## Integrin beta-6 (Itgb6), Mus musculus [Q9Z0T9]

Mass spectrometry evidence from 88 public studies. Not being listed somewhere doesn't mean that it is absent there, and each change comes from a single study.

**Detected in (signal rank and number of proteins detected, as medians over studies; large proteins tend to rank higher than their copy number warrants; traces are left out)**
  renal proximal tubule cells | #180 of 2000 (1 study)
  glomerulus | #590 of 7400 (2 studies, 340 to 840)
  macrophages | #770 of 5500 (2 studies, 490 to 1100)
  circle of Willis | #730 of 4000 (1 study)
  small intestine | #1100 of 6900 (1 study)
  sciatic nerve | #1100 of 5100 (2 studies, 480 to 1700)
  intestinal crypts | #1000 of 3800 (2 studies, 290 to 1800)
  astrocytes | #1700 of 6100 (1 study)
  mIMCD-3 cells | #1600 of 4700 (1 study)
  soleus muscle | #1700 of 4900 (2 studies, 1300 to 2200)
  colon epithelium (Mus musculus with Citrobacter rodentium) | #2100 of 6300 (1 study)
  embryonic cerebral cortex | #2000 of 5300 (1 study)
  3T3-L1 adipocytes | #1300 of 2200 (1 study)
  kidney | #2100 of 5100 (12 studies, middle half 1300 to 3100)
  primary myoblasts | #1900 of 4100 (1 study)
  colon epithelial cells | #2000 of 4700 (5 studies, 1400 to 2700)
  preosteoclasts | #2400 of 5600 (1 study)
  skeletal muscle | #2100 of 4200 (2 studies, 1700 to 2600)
  tendon | #1600 of 2300 (1 study)
  intestinal epithelial cells | #2900 of 7300 (1 study)
  small cell lung cancer cells | #2600 of 5700 (1 study)
  lung | #2600 of 5700 (14 studies, middle half 1400 to 3600)
  lung tumor | #2600 of 5500 (1 study)
  kidney tubules | #3000 of 6600 (1 study)
  intestinal organoids | #2500 of 4600 (1 study)
  cortical neurons | #3100 of 6900 (1 study)
  Ba/F3 cells | #2900 of 5700 (1 study)
  reprogrammed hepatocytes | #2400 of 3800 (1 study)
  gastric epithelial cells | #2600 of 4400 (1 study)
  diaphragm | #3200 of 6100 (1 study)
  cancer-associated fibroblasts | #3000 of 5500 (1 study)
  CD4+ T cells | #3600 of 7500 (2 studies, 3400 to 3800)
  stomach | #3600 of 7400 (2 studies, 3100 to 4000)
  lung fibroblasts | #3600 of 7100 (1 study)
  distal colon | #3400 of 6000 (1 study)
  small intestine epithelium | #3200 of 4900 (1 study)
  colon | #4800 of 8800 (3 studies, 1500 to 5500)
  intestine | #4900 of 7800 (2 studies, 4600 to 5200)
  brain endothelial cells | #4900 of 7200 (1 study)

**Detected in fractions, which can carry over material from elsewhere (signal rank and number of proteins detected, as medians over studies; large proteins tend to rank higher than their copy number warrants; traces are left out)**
  cultured cancer cell lines, extracellular vesicles | #65 of 1400 (1 study)
  4T1 cells, big extracellular vesicles | #63 of 620 (1 study)
  4T1 cells, small extracellular vesicles | #240 of 3300 (2 studies, 63 to 430)
  embryonic fibroblasts, membranes | #660 of 3700 (1 study)
  frontal cortex, synaptosomes | #600 of 3000 (1 study)
  lung, extracellular vesicles | #750 of 2600 (1 study)

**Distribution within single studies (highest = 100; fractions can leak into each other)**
  lung 100
  fractions of 4T1 cells: motile vesicles 100, 2800 g pellet 35, small extracellular vesicles 33, large extracellular vesicles 31, down to blebbisomes 23

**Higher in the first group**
  mouse CD8 T cells activated and expanded in culture for 8 days | Dot1l knockout vs wild type | 1.9× (n=4)
  EpCAM+ colonic epithelial cells sorted from distal colon of C57BL/6 mice | wild-type C. rodentium-attached cells (6 dpi) vs uninfected | 2.4× (n=3)
  EpCAM+ colonic epithelial cells sorted from distal colon of C57BL/6 mice | CRM12 C. rodentium-attached cells (6 dpi) vs uninfected | 2.1× (n=3)
  EpCAM+ colonic epithelial cells sorted from distal colon of C57BL/6 mice | C. rodentium-attached vs non-attached cells, wild-type infection at 6 dpi | 2× (n=3)
  EpCAM+ colonic epithelial cells sorted from distal colon of C57BL/6 mice | C. rodentium-attached vs non-attached cells, CRM12 infection at 6 dpi | 1.5× (n=3)
  mouse embryonic fibroblasts and early iPSC colonies during reprogramming with Yamanaka factors | CYLD-deficient vs wild-type, day 3 of reprogramming | 2.7× (n=3)
  kidney of adult mice | unilateral ureteral obstruction vs sham operation | 2.1× (n=5)
  kidney of 21-month-old male C57BL/6J mice | young plasma sEV injection vs PBS injection | 1.5× (n=4)
  kidney of C57BL/6J mice | 4 weeks vs 1 week of age | 1.5× (n=10)
  kidney of male mice | ischemia-reperfusion injury vs sham, both on control diet | 1.8× (n=3)
  kidney of male mice | ischemia-reperfusion injury vs sham, both on methionine-deprived diet | 1.6× (n=3)
  pancreas of mice | cerulein-induced acute pancreatitis vs sham | 1.7× (n=6)
  primary myoblasts isolated from mouse gastrocnemius muscle and expanded in culture | ERK inhibitor (24 h) vs DMSO | 2.7× (n=3)

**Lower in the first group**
  whole aorta of Srf-floxed mice treated with tamoxifen | smooth muscle Srf knockout vs Cre-negative control | 1.6× (n=6)
  mouse embryonic fibroblasts and early iPSC colonies during reprogramming with Yamanaka factors | day 3 vs day 0 of reprogramming, wild-type | 3.6× (n=3)
  mouse embryonic fibroblasts and early iPSC colonies during reprogramming with Yamanaka factors | day 3 vs day 0 of reprogramming, CYLD-deficient | 2.3× (n=3)
  mini-gut organoids grown from mouse Lgr5+ intestinal stem cells in Matrigel | differentiated enterocyte-like state (Wnt inhibition with IWP-2) vs crypt-like state (Wnt stimulation with CHIR99021) | 8.4× (n=3)
  mini-gut organoids grown in Matrigel from mouse Lgr5+ intestinal stem cells | differentiated (Wnt inhibition, IWP-2) vs crypt-like (Wnt stimulation, CHIR99021) | 8.1× (n=3)
  cultured mouse keratinocytes co-cultured with dermal fibroblasts | Foxn1 overexpression vs GFP control, both in normoxia | 1.7×
  quiescent primary lung fibroblasts from mice, grown to confluence in culture | 450 mOsm/l medium vs 350 mOsm/l control, both at 37 °C | 1.3× (n=2)
  NIH3T3 mouse fibroblast stable clones expressing human Erk1 | day 3 vs day 1 after plating, Erk1 R84H | 1.5× (n=3)

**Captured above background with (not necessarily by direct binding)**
  streptavidin pull-downs of biotinylated proteins from cortex of adult mice with astrocyte-specific AAV expression | astrocyte TurboID pull-down vs tdTomato control pull-down, both PBS-injected | 2.4× (n=3)

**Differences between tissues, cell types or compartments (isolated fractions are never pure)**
  extracellular vesicles from mouse 4T1 breast cancer cells | MoVes vs small EVs | 3.3× higher (n=3)
  extracellular vesicles from mouse 4T1 breast cancer cells | MoVes vs large EVs | 2.7× higher (n=3)
  Mus musculus | brain capillary fraction vs whole brain lysate | 14× higher (n=4)
  Mus musculus | lung vs kidney | quantified only in lung (n=3)
  Mus musculus nuclear extract | lung vs liver, ZT7 | quantified only in Lung ZT7 (n=3)